Rattus norvegicus Sec1 family domain containing 2 (Scfd2)

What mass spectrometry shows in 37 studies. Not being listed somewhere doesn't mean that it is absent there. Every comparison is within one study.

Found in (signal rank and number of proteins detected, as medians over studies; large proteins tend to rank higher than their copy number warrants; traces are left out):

Sertoli cells; rank 1300 of 4400 (1 study)
prostate; rank 1300 of 3900 (1 study)
neurointermediate lobe of pituitary; rank 1900 of 7400 (2 studies)
frontal cortex; rank 2100 of 5800 (2 studies, 1900 to 2400)
spermatocytes; rank 2000 of 4300 (1 study)
left atrium; rank 2400 of 5600 (1 study)
right atrium; rank 2400 of 5700 (1 study)
spermatids; rank 2000 of 4200 (1 study)
bone marrow mesenchymal stromal cells; rank 2700 of 7300 (1 study)
left ventricle; rank 2400 of 5400 (1 study)
INS-1E cells; rank 3300 of 10000 (1 study)
ovary; rank 1600 of 2300 (1 study)
cultured neuronal cells; rank 2700 of 6300 (1 study)
liver; rank 2200 of 3700 (7 studies, 1000 to 3100)
right ventricle; rank 2600 of 5300 (1 study)
primitive heart tube; rank 3200 of 7100 (1 study)
trigeminal ganglion; rank 2700 of 4800 (1 study)
RCS cells; rank 2300 of 3400 (1 study)
cortical neurons; rank 2800 of 4700 (1 study)
hippocampus; rank 3800 of 8500 (2 studies, 3000 to 4700)
heart primordium; rank 3500 of 7200 (1 study)
lung; rank 3700 of 7600 (2 studies, 3200 to 4200)
testis; rank 3200 of 5600 (1 study)
atrial cardiomyocytes; rank 2800 of 4400 (1 study)
spinal cord; rank 3500 of 6700 (2 studies, 3100 to 3900)
cerebellar white matter; rank 3000 of 4900 (1 study)
heart; rank 3300 of 5500 (2 studies, 2900 to 3700)
NR8383 cells; rank 3500 of 6000 (1 study)
kidney; rank 4000 of 7600 (2 studies, 3800 to 4100)
cerebellum molecular layer; rank 3400 of 5100 (1 study)
cardiomyocytes; rank 3600 of 5500 (1 study)

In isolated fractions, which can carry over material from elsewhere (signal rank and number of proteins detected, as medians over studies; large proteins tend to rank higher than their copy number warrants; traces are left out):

liver, microsomes; rank 1000 of 5400 (1 study)
INS-1E cells, membranes; rank 1800 of 9300 (1 study)

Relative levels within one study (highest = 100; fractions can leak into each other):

tumor cell spheroids 100, microvascular fragment spheroids 65, angiotumoroids 47
fractions of INS-1E cells: membranes 100, whole 42, cytoplasm 18, nucleus 14

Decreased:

angiotumoroid (tumor cells plus microvascular fragments) vs tumor cell spheroid — angiotumoroids of primary rat breast tumor cells co-cultured with adipose-derived microvascular fragments in low-attachment culture vs spheroids of primary rat breast tumor cells grown in low-attachment culture — 2.1-fold (n=4)

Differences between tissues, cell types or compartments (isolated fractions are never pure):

cytoplasm vs total lysate — Rattus norvegicus INS-1E cells — 3-fold lower (n=3)
membrane fraction vs total lysate — Rattus norvegicus INS-1E cells — 1.9-fold higher (n=3)
nucleus vs total lysate — Rattus norvegicus INS-1E cells — 3-fold lower (n=3)